TG 14:0_28:1

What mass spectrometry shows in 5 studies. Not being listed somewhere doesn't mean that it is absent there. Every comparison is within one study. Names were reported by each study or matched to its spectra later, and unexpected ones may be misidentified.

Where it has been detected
blood plasma (Homo sapiens)	3 studies
MCF-7 cells (Homo sapiens)	1 study
T-47D cells (Homo sapiens)	1 study
liver (Mus musculus)	1 study

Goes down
human MCF-7 breast cancer cells; palbociclib (200 nM, 7 days) vs DMSO: 2.4x (n=4)